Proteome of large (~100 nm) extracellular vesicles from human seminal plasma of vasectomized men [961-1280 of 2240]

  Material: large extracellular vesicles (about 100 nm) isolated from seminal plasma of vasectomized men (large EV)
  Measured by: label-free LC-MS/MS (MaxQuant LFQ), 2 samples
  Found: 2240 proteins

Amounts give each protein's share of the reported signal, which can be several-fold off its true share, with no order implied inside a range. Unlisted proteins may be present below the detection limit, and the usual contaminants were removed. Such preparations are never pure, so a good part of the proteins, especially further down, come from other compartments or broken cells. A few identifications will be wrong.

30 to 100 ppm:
  AAK1, Uncharacterized protein FLJ45252
  ABHD17B, Alpha/beta hydrolase domain-containing protein 17B — usual location: cell membrane and recycling endosome membrane
  ABI2, Abl interactor 2 — usual location: cytoplasm and nucleus
  ABRACL, Costars family protein ABRACL
  ACTR1B, Beta-centractin — usual location: cytoplasm and cytoskeleton
  ADK, Adenosine kinase — usual location: nucleus and cytoplasm
  ADRM1, Proteasomal ubiquitin receptor ADRM1 — usual location: cytoplasm and nucleus
  AHCYL2, Adenosylhomocysteinase 3 — usual location: cytoplasm and microsome
  AHSA1, Activator of 90 kDa heat shock protein ATPase homolog 1 — usual location: cytoplasm and cytosol
  AIP, AH receptor-interacting protein — usual location: cytoplasm
  AOC1, Diamine oxidase [copper-containing] — usual location: secreted and extracellular space
  AP1G1, AP-1 complex subunit gamma-1 — usual location: Golgi and cytoplasmic vesicle
  AP1M2, AP-1 complex subunit mu-2 — usual location: Golgi and cytoplasmic vesicle
  AP2A2, AP-2 complex subunit alpha-2 — usual location: cell membrane and membrane
  AP3D1, AP-3 complex subunit delta-1 — usual location: cytoplasm and Golgi
  APOD, Apolipoprotein D — usual location: secreted
  ARHGEF7, Rho guanine nucleotide exchange factor 7 — usual location: cell junction and focal adhesion
  ARPC5L, Actin-related protein 2/3 complex subunit 5-like protein — usual location: cytoplasm and cytoskeleton
  ARPIN, Arpin — usual location: cell projection and lamellipodium
  ASL, Argininosuccinate lyase
  ASPSCR1, Tether containing UBX domain for GLUT4 — usual location: endomembrane system and endoplasmic reticulum
  ATP6V0D1, V-type proton ATPase subunit d 1 — usual location: membrane and lysosome
  ATP6V1C1, V-type proton ATPase subunit C 1 — usual location: cytoplasmic vesicle and secretory vesicle
  ATP6V1F, V-type proton ATPase subunit F — usual location: cytoplasmic vesicle and secretory vesicle
  BAG5, BAG family molecular chaperone regulator 5
  BIN3, Bridging integrator 3 — usual location: cytoplasm and cytoskeleton
  BROX, BRO1 domain-containing protein BROX — usual location: nucleus
  BSPRY, B box and SPRY domain-containing protein — usual location: cytoplasm and membrane
  C6orf132, Uncharacterized protein C6orf132
  CAMP, Cathelicidin antimicrobial peptide — usual location: secreted and vesicle
  CARS1, Cysteine--tRNA ligase, cytoplasmic — usual location: cytoplasm
  CCDC125, Coiled-coil domain-containing protein 125 — usual location: cytoplasm
  CCDC22, Coiled-coil domain-containing protein 22 — usual location: endosome and cytoplasm
  CD320, CD320 antigen — usual location: cell membrane
  CDC42BPB, Serine/threonine-protein kinase MRCK beta — usual location: cytoplasm and cell membrane
  CDV3, Protein CDV3 homolog — usual location: cytoplasm
  CEP152, Centrosomal protein of 152 kDa — usual location: cytoplasm and cytoskeleton
  CETN2, Centrin-2 — usual location: cytoplasm and cytoskeleton
  CFL2, Cofilin-2 — usual location: nucleus and cytoplasm
  CHORDC1, Cysteine and histidine-rich domain-containing protein 1
  CIAO1, Probable cytosolic iron-sulfur protein assembly protein CIAO1 — usual location: cytoplasm
  CLINT1, Clathrin interactor 1 — usual location: cytoplasm and perinuclear region
  CNN2, Calponin-2
  COMMD6, COMM domain-containing protein 6 — usual location: nucleus and cytoplasm
  COPS3, COP9 signalosome complex subunit 3 — usual location: cytoplasm and nucleus
  COPS4, COP9 signalosome complex subunit 4 — usual location: cytoplasm and nucleus
  COPS8, COP9 signalosome complex subunit 8 — usual location: cytoplasm and nucleus
  CPPED1, Serine/threonine-protein phosphatase CPPED1 — usual location: cytoplasm
  CRISPLD2, Cysteine-rich secretory protein LCCL domain-containing 2 — usual location: secreted
  CRKL, Crk-like protein
  CSK, Tyrosine-protein kinase CSK — usual location: cytoplasm and cell membrane
  CST3, Cystatin-C — usual location: secreted
  CTBS, Di-N-acetylchitobiase — usual location: lysosome
  CTH, Cystathionine gamma-lyase — usual location: cytoplasm
  CTNNBIP1, Beta-catenin-interacting protein 1 — usual location: cytoplasm and nucleus
  CTPS2, CTP synthase 2
  CUL3, Cullin-3 — usual location: nucleus and Golgi
  CYRIA, CYFIP-related Rac1 interactor A — usual location: membrane
  DARS1, Aspartate--tRNA ligase, cytoplasmic — usual location: cytoplasm and cytosol
  DCTN4, Dynactin subunit 4 — usual location: cytoplasm and cytoskeleton
  DCTN5, Dynactin subunit 5 — usual location: cytoplasm and cytoskeleton
  DCTN6, Dynactin subunit 6 — usual location: cytoplasm and cytoskeleton
  DCTPP1, dCTP pyrophosphatase 1 — usual location: mitochondrion and nucleus
  DDB1, DNA damage-binding protein 1 — usual location: cytoplasm and nucleus
  DDX19A, ATP-dependent RNA helicase DDX19A — usual location: cytoplasm and nucleus
  DIAPH2, Protein diaphanous homolog 2 — usual location: cytoplasm and cytosol
  DLGAP4, Disks large-associated protein 4 — usual location: membrane
  DNAJA4, DnaJ homolog subfamily A member 4 — usual location: membrane
  DNAJC7, DnaJ homolog subfamily C member 7 — usual location: cytoplasm and nucleus
  DNM1L, Dynamin-1-like protein — usual location: cytoplasm and cytosol
  DPY30, Protein dpy-30 homolog — usual location: nucleus and Golgi
  DSP, Desmoplakin — usual location: cell junction and desmosome
  DUSP3, Dual specificity protein phosphatase 3 — usual location: nucleus and cytoplasm
  EEF1A2, Elongation factor 1-alpha 2 — usual location: endoplasmic reticulum
  EEF1G, Elongation factor 1-gamma
  EHD3, EH domain-containing protein 3 — usual location: recycling endosome membrane and cell membrane
  EIF1AX/EIF1AY, Eukaryotic translation initiation factor 1A, X-chromosomal — usual location: cytoplasm
  EIF2S2, Eukaryotic translation initiation factor 2 subunit 2 — usual location: cytoplasm and cytosol
  EIF3A, Eukaryotic translation initiation factor 3 subunit A — usual location: cytoplasm
  EIF3J, Eukaryotic translation initiation factor 3 subunit J — usual location: cytoplasm
  EIF4A2, Eukaryotic initiation factor 4A-II
  EIF4B, Eukaryotic translation initiation factor 4B
  EIF4E, Eukaryotic translation initiation factor 4E — usual location: cytoplasm and p-body
  EIF4EBP2, Eukaryotic translation initiation factor 4E-binding protein 2 — usual location: cytoplasm and nucleus
  ENAH, Protein enabled homolog — usual location: cytoplasm and cytoskeleton
  ENTPD2, Ectonucleoside triphosphate diphosphohydrolase 2 — usual location: cell membrane and endoplasmic reticulum
  ENY2, Transcription and mRNA export factor ENY2 — usual location: nucleus and nucleoplasm
  EPN1, Epsin-1 — usual location: cytoplasm and cell membrane
  EPS15, Epidermal growth factor receptor substrate 15 — usual location: cytoplasm and cell membrane
  EPS8, Epidermal growth factor receptor kinase substrate 8 — usual location: cytoplasm and cell cortex
  ERP44, Endoplasmic reticulum resident protein 44 — usual location: endoplasmic reticulum
  ETF1, Eukaryotic peptide chain release factor subunit 1 — usual location: cytoplasm
  EXOC3, Exocyst complex component 3 — usual location: cytoplasm and perinuclear region
  EXOC5, Exocyst complex component 5 — usual location: cytoplasm and midbody
  EXOC6, Exocyst complex component 6 — usual location: cytoplasm and perinuclear region
  F3, Tissue factor — usual location: membrane and secreted
  FAM135A, Protein FAM135A
  FN3KRP, Ketosamine-3-kinase
  GALK2, N-acetylgalactosamine kinase
  GALT, Galactose-1-phosphate uridylyltransferase
  GANAB, Neutral alpha-glucosidase AB — usual location: endoplasmic reticulum and Golgi
  GCHFR, GTP cyclohydrolase 1 feedback regulatory protein — usual location: nucleus and cytoplasm
  GGACT, Gamma-glutamylaminecyclotransferase
  GGPS1, Geranylgeranyl pyrophosphate synthase — usual location: cytoplasm and perinuclear region
  GIPC1, PDZ domain-containing protein GIPC1 — usual location: cytoplasm and membrane
  GNAO1, Guanine nucleotide-binding protein G(o) subunit alpha — usual location: cell membrane and membrane
  GNG7, Guanine nucleotide-binding protein G(I)/G(S)/G(O) subunit gamma-7 — usual location: cell membrane
  GNPDA1, Glucosamine-6-phosphate deaminase 1 — usual location: cytoplasm
  GPC1, Glypican-1 — usual location: cell membrane and endosome
  GPC4, Glypican-4 — usual location: cell membrane and secreted
  GPHN, Gephyrin — usual location: postsynaptic cell membrane and cell membrane
  GPRC5C, G-protein coupled receptor family C group 5 member C — usual location: cell membrane and cytoplasmic vesicle membrane
  GPS1, COP9 signalosome complex subunit 1 — usual location: cytoplasm and nucleus
  GRB2, Growth factor receptor-bound protein 2 — usual location: nucleus and cytoplasm
  GRIPAP1, GRIP1-associated protein 1 — usual location: early endosome membrane and recycling endosome membrane
  GRK2, Beta-adrenergic receptor kinase 1 — usual location: cytoplasm and cell membrane
  GSTA1/GSTA2, Glutathione S-transferase A1 — usual location: cytoplasm
  GTPBP1, GTP-binding protein 1 — usual location: cytoplasm
  GUK1, Guanylate kinase — usual location: photoreceptor inner segment and cytoplasm
  GYS1, Glycogen [starch] synthase, muscle
  H2BC5/H2BC13/H2BC14/…, Histone H2B type 1-D — usual location: nucleus and chromosome
  H4C1, Histone H4 — usual location: nucleus and chromosome
  HMGCS1, Hydroxymethylglutaryl-CoA synthase, cytoplasmic — usual location: cytoplasm
  HNRNPK, Heterogeneous nuclear ribonucleoprotein K — usual location: cytoplasm and nucleus
  HOOK2, Protein Hook homolog 2 — usual location: cytoplasm and cytoskeleton
  HPRT1, Hypoxanthine-guanine phosphoribosyltransferase — usual location: cytoplasm
  HRAS, GTPase HRas — usual location: cell membrane and Golgi
  HSP90B1, Endoplasmin — usual location: endoplasmic reticulum and sarcoplasmic reticulum lumen
  HSPA5, Endoplasmic reticulum chaperone BiP — usual location: endoplasmic reticulum and melanosome
  IGBP1, Immunoglobulin-binding protein 1 — usual location: cytoplasm
  IGKC, Immunoglobulin kappa constant — usual location: secreted and cell membrane
  INPP4B, Inositol polyphosphate 4-phosphatase type II
  IQGAP2, Ras GTPase-activating-like protein IQGAP2
  IQSEC1, IQ motif and SEC7 domain-containing protein 1 — usual location: cytoplasm and nucleus
  IRF6, Interferon regulatory factor 6 — usual location: nucleus and cytoplasm
  IRGQ, Immunity-related GTPase family Q protein — usual location: lysosome and cytoplasmic vesicle
  ITCH, E3 ubiquitin-protein ligase Itchy homolog — usual location: cell membrane and cytoplasm
  ITPA, Inosine triphosphate pyrophosphatase — usual location: cytoplasm
  JPT1, Jupiter microtubule associated homolog 1 — usual location: nucleus and cytoplasm
  KIF1A, Kinesin-like protein KIF1A — usual location: cytoplasm and cytoskeleton
  KLC3, Kinesin light chain 3 — usual location: cytoplasm and cytoskeleton
  KLK11, Kallikrein-11 — usual location: secreted and Golgi
  LAMP2, Lysosome-associated membrane glycoprotein 2 — usual location: lysosome and endosome membrane
  LAMTOR3, Ragulator complex protein LAMTOR3 — usual location: late endosome membrane
  LAMTOR4, Ragulator complex protein LAMTOR4 — usual location: lysosome
  LARS1, Leucine--tRNA ligase, cytoplasmic — usual location: cytoplasm
  LHPP, Phospholysine phosphohistidine inorganic pyrophosphate phosphatase — usual location: cytoplasm and nucleus
  LMTK2, Serine/threonine-protein kinase LMTK2 — usual location: membrane
  LRATD2, Protein LRATD2
  LRBA, Lipopolysaccharide-responsive and beige-like anchor protein — usual location: cell membrane and endoplasmic reticulum
  LRRFIP2, Leucine-rich repeat flightless-interacting protein 2
  LSAMP, Limbic system-associated membrane protein — usual location: cell membrane
  LSM1, U6 snRNA-associated Sm-like protein LSm1 — usual location: cytoplasm and p-body
  LYZ, Lysozyme C — usual location: secreted
  LZTFL1, Leucine zipper transcription factor-like protein 1 — usual location: cytoplasm
  MAGED2, Melanoma-associated antigen D2
  MAP2K1, Dual specificity mitogen-activated protein kinase kinase 1 — usual location: cytoplasm and cytoskeleton
  MB, Myoglobin — usual location: cytoplasm and sarcoplasm
  MINDY1, Ubiquitin carboxyl-terminal hydrolase MINDY-1
  MLST8, Target of rapamycin complex subunit LST8 — usual location: lysosome and cytoplasm
  MON2, Protein MON2 homolog — usual location: early endosome membrane
  MT1E, Metallothionein-1E
  MT1F, Metallothionein-1F
  MTMR12, Myotubularin-related protein 12 — usual location: cytoplasm and sarcoplasmic reticulum
  MVD, Diphosphomevalonate decarboxylase — usual location: cytoplasm
  MYCBP, c-Myc-binding protein — usual location: cytoplasm and nucleus
  MYG1, MYG1 exonuclease — usual location: nucleus and nucleoplasm
  MYO5A, Unconventional myosin-Va
  MYO5B, Unconventional myosin-Vb — usual location: cytoplasm
  MYRIP, Rab effector MyRIP — usual location: cytoplasm and perinuclear region
  NAGK, N-acetyl-D-glucosamine kinase
  NAP1L1, Nucleosome assembly protein 1-like 1 — usual location: nucleus and melanosome
  NAT1, Arylamine N-acetyltransferase 1 — usual location: cytoplasm
  NEK9, Serine/threonine-protein kinase Nek9 — usual location: cytoplasm and nucleus
  NKIRAS2, NF-kappa-B inhibitor-interacting Ras-like protein 2 — usual location: cytoplasm
  NMRAL1, NmrA-like family domain-containing protein 1 — usual location: cytoplasm and perinuclear region
  NPR3, Atrial natriuretic peptide receptor 3 — usual location: cell membrane
  NQO2, Ribosyldihydronicotinamide dehydrogenase [quinone] — usual location: cytoplasm
  NRAS, GTPase NRas — usual location: cell membrane and Golgi
  NT5DC1, 5'-nucleotidase domain-containing protein 1
  NUBP1, Cytosolic Fe-S cluster assembly factor NUBP1 — usual location: cytoplasm and nucleus
  OXSR1, Serine/threonine-protein kinase OSR1 — usual location: cytoplasm
  P4HB, Protein disulfide-isomerase — usual location: endoplasmic reticulum and melanosome
  PAXX, Protein PAXX — usual location: nucleus and chromosome
  PDAP1, 28 kDa heat- and acid-stable phosphoprotein
  PDCD5, Programmed cell death protein 5
  PDE12, 2',5'-phosphodiesterase 12 — usual location: mitochondrion
  PEF1, Peflin — usual location: cytoplasm and endoplasmic reticulum
  PFDN4, Prefoldin subunit 4 — usual location: nucleus and cytoplasm
  PGAP6, Post-GPI attachment to proteins factor 6 — usual location: cell membrane and lysosome
  PITHD1, PITH domain-containing protein 1 — usual location: cytoplasm
  PLCD1, 1-phosphatidylinositol 4,5-bisphosphate phosphodiesterase delta-1
  PLOD1, Procollagen-lysine,2-oxoglutarate 5-dioxygenase 1 — usual location: rough endoplasmic reticulum membrane
  PNKD, Probable thioesterase PNKD — usual location: cell membrane and mitochondrion
  PPIB, Peptidyl-prolyl cis-trans isomerase B — usual location: virion and endoplasmic reticulum
  PPIL3, Peptidyl-prolyl cis-trans isomerase-like 3
  PPP1R13L, RelA-associated inhibitor — usual location: cytoplasm and nucleus
  PPP1R2/PPP1R2B, Protein phosphatase inhibitor 2
  PREP, Prolyl endopeptidase — usual location: cytoplasm
  PRMT5, Protein arginine N-methyltransferase 5 — usual location: cytoplasm and nucleus
  PRPS2, Ribose-phosphate pyrophosphokinase 2
  PRPSAP2, Phosphoribosyl pyrophosphate synthase-associated protein 2
  PSAP, Prosaposin — usual location: lysosome and secreted
  PSMB5, Proteasome subunit beta type-5 — usual location: cytoplasm and nucleus
  PSMD12, 26S proteasome non-ATPase regulatory subunit 12
  PSMD14, 26S proteasome non-ATPase regulatory subunit 14
  PSMD3, 26S proteasome non-ATPase regulatory subunit 3
  PSMD5, 26S proteasome non-ATPase regulatory subunit 5
  PSMD7, 26S proteasome non-ATPase regulatory subunit 7
  PSMF1, Proteasome inhibitor PI31 subunit — usual location: cytoplasm and endoplasmic reticulum
  PTP4A2, Protein tyrosine phosphatase type IVA 2 — usual location: cell membrane and early endosome
  PTPN23, Tyrosine-protein phosphatase non-receptor type 23 — usual location: nucleus and cytoplasm
  PTPN6, Tyrosine-protein phosphatase non-receptor type 6 — usual location: cytoplasm and nucleus
  PYCR3, Pyrroline-5-carboxylate reductase 3 — usual location: cytoplasm
  PYM1, Partner of Y14 and mago — usual location: cytoplasm and nucleus
  RAB11FIP5, Rab11 family-interacting protein 5 — usual location: cytoplasm and recycling endosome membrane
  RAB4A, Ras-related protein Rab-4A — usual location: membrane and cytoplasm
  RABGAP1, Rab GTPase-activating protein 1 — usual location: cytoplasm and cytosol
  RABGEF1, Rab5 GDP/GTP exchange factor — usual location: cytoplasm and early endosome
  RABGGTA, Geranylgeranyl transferase type-2 subunit alpha
  RABIF, Guanine nucleotide exchange factor MSS4
  RABL6, Rab-like protein 6 — usual location: cytoplasm and nucleus
  RACK1, Small ribosomal subunit protein RACK1 — usual location: cell membrane and cytoplasm
  RARS1, Arginine--tRNA ligase, cytoplasmic — usual location: cytoplasm and cytosol
  RBBP9, Serine hydrolase RBBP9
  RBP7, Retinoid-binding protein 7 — usual location: cytoplasm
  RBX1, E3 ubiquitin-protein ligase RBX1 — usual location: cytoplasm and nucleus
  RELA, Transcription factor p65 — usual location: nucleus and cytoplasm
  REPS2, RalBP1-associated Eps domain-containing protein 2 — usual location: cytoplasm
  RHEB, GTP-binding protein Rheb — usual location: endomembrane system and lysosome
  ROCK2, Rho-associated protein kinase 2 — usual location: cytoplasm and cell membrane
  RPL11, Large ribosomal subunit protein uL5 — usual location: nucleus and nucleolus
  RPL13, Large ribosomal subunit protein eL13 — usual location: cytoplasm
  RPL18, Large ribosomal subunit protein eL18 — usual location: cytoplasm and cytosol
  RPL18A, Large ribosomal subunit protein eL20 — usual location: cytoplasm
  RPL23, Large ribosomal subunit protein uL14 — usual location: cytoplasm
  RPL26L1/RPL26, Ribosomal protein uL24-like
  RPL27, Large ribosomal subunit protein eL27 — usual location: cytoplasm and cytosol
  RPL29, Large ribosomal subunit protein eL29 — usual location: cytoplasm
  RPL30, Large ribosomal subunit protein eL30 — usual location: cytoplasm
  RPL34, Large ribosomal subunit protein eL34 — usual location: cytoplasm and cytosol
  RPL37A, Large ribosomal subunit protein eL43 — usual location: cytoplasm
  RPL38, Large ribosomal subunit protein eL38 — usual location: cytoplasm
  RPL6, Large ribosomal subunit protein eL6 — usual location: cytoplasm and cytosol
  RPL7, Large ribosomal subunit protein uL30 — usual location: cytoplasm
  RPL9, Large ribosomal subunit protein uL6 — usual location: cytoplasm
  RPLP2, Large ribosomal subunit protein P2
  RPS10, Small ribosomal subunit protein eS10 — usual location: cytoplasm and nucleus
  RPS13, Small ribosomal subunit protein uS15 — usual location: cytoplasm and nucleus
  RPS16, Small ribosomal subunit protein uS9 — usual location: cytoplasm and nucleus
  RPS2, Small ribosomal subunit protein uS5 — usual location: cytoplasm and nucleus
  RPS21, Small ribosomal subunit protein eS21 — usual location: cytoplasm and cytosol
  RPS23, Small ribosomal subunit protein uS12 — usual location: cytoplasm and cytosol
  RPS27L/RPS27, Ribosomal protein eS27-like
  RPS28, Small ribosomal subunit protein eS28 — usual location: cytoplasm and cytosol
  RPS29, Small ribosomal subunit protein uS14 — usual location: cytoplasm and cytosol
  RPS3, Small ribosomal subunit protein uS3 — usual location: cytoplasm and nucleus
  RPS6KA1, Ribosomal protein S6 kinase alpha-1 — usual location: nucleus and cytoplasm
  RPS6KA3, Ribosomal protein S6 kinase alpha-3 — usual location: nucleus and cytoplasm
  RRAS2, Ras-related protein R-Ras2 — usual location: cell membrane and Golgi
  RTCA, RNA 3'-terminal phosphate cyclase — usual location: nucleus and nucleoplasm
  RUFY1, RUN and FYVE domain-containing protein 1 — usual location: early endosome membrane
  S100A9, Protein S100-A9 — usual location: secreted and cytoplasm
  SCAMP1, Secretory carrier-associated membrane protein 1 — usual location: Golgi and recycling endosome membrane
  SCFD1, Sec1 family domain-containing protein 1 — usual location: cytoplasm and endoplasmic reticulum
  SCPEP1, Retinoid-inducible serine carboxypeptidase — usual location: secreted
  SCRN2, Secernin-2
  SERPINB5, Serpin B5 — usual location: secreted and extracellular space
  SGSM2, Small G protein signaling modulator 2 — usual location: cytoplasm and melanosome
  SKIC2, Superkiller complex protein 2 — usual location: nucleus and cytoplasm
  SKIC3, Superkiller complex protein 3 — usual location: cytoplasm and nucleus
  SLC26A2, Sulfate transporter — usual location: cell membrane and apical cell membrane
  SMAD4, Mothers against decapentaplegic homolog 4 — usual location: cytoplasm and nucleus
  SNX12, Sorting nexin-12 — usual location: membrane
  SOD3, Extracellular superoxide dismutase [Cu-Zn] — usual location: secreted and extracellular space
  SPAG9, C-Jun-amino-terminal kinase-interacting protein 4 — usual location: cytoplasm and perinuclear region
  SPART, Spartin — usual location: cytoplasm and midbody
  SPECC1, Cytospin-B — usual location: nucleus and membrane
  SQSTM1, Sequestosome-1 — usual location: cytoplasmic vesicle and autophagosome
  SRP14, Signal recognition particle 14 kDa protein — usual location: cytoplasm
  STAM, Signal transducing adapter molecule 1 — usual location: cytoplasm and early endosome membrane
  STUB1, E3 ubiquitin-protein ligase CHIP — usual location: cytoplasm and nucleus
  STXBP6, Syntaxin-binding protein 6 — usual location: cytoplasm and membrane
  SWAP70, Switch-associated protein 70 — usual location: cytoplasm and cell membrane
  SYNCRIP, Heterogeneous nuclear ribonucleoprotein Q — usual location: cytoplasm and microsome
  TBC1D9B, TBC1 domain family member 9B — usual location: membrane
  TFG, Protein TFG — usual location: endoplasmic reticulum
  THUMPD3, tRNA (guanine(6)-N(2))-methyltransferase THUMP3 — usual location: cytoplasm
  TJP2, Tight junction protein 2 — usual location: cell junction and adherens junction
  TMC4, Voltage-gated chloride channel TMC4 — usual location: membrane
  TMEM63A, Mechanosensitive cation channel TMEM63A — usual location: lysosome and early endosome membrane
  TPD52L1, Tumor protein D53
  TPM1, Tropomyosin 1
  TPMT, Thiopurine S-methyltransferase — usual location: cytoplasm
  TSC2, Tuberin
  TSNAX, Translin-associated protein X — usual location: cytoplasm and perinuclear region
  TTC1, Tetratricopeptide repeat protein 1
  TUSC2, Tumor suppressor candidate 2
  UBA6, Ubiquitin-like modifier-activating enzyme 6
  UBE2D3/UBE2D2, Ubiquitin-conjugating enzyme E2 D3 — usual location: cell membrane and endosome membrane
  UBE2K, Ubiquitin-conjugating enzyme E2 K — usual location: cytoplasm
  UBE2Z, Ubiquitin-conjugating enzyme E2 Z — usual location: cytoplasm and nucleus
  UBL5, Ubiquitin-like protein 5 — usual location: cytoplasm and nucleus
  UBXN1, UBX domain-containing protein 1 — usual location: cytoplasm
  UFC1, Ubiquitin-fold modifier-conjugating enzyme 1
  UMPS, Uridine 5'-monophosphate synthase
  UNC119B, Protein unc-119 homolog B — usual location: cell projection and cilium
  UNC45A, Protein unc-45 homolog A — usual location: cytoplasm and perinuclear region
  UPF1, Regulator of nonsense transcripts 1 — usual location: cytoplasm and p-body
  VBP1, Prefoldin subunit 3 — usual location: cytoplasm and nucleus
  VPS13C, Intermembrane lipid transfer protein VPS13C — usual location: mitochondrion and lipid droplet
  VPS25, Vacuolar protein-sorting-associated protein 25 — usual location: cytoplasm and endosome membrane
  VPS29, Vacuolar protein sorting-associated protein 29 — usual location: cytoplasm and membrane
  VPS36, Vacuolar protein-sorting-associated protein 36 — usual location: cytoplasm and endosome
  WASH3P/WASH2P/WASHC1/…, Putative WAS protein family homolog 3 — usual location: early endosome and early endosome membrane
  WASHC2C, WASH complex subunit 2C — usual location: early endosome membrane and cell membrane
  WASL, Actin nucleation-promoting factor WASL — usual location: cytoplasm and cytoskeleton
  WDR37, WD repeat-containing protein 37 — usual location: cytoplasm and nucleus
  YAP1, Transcriptional coactivator YAP1 — usual location: cytoplasm and nucleus
  YKT6, Synaptobrevin homolog YKT6 — usual location: cytoplasm and cytosol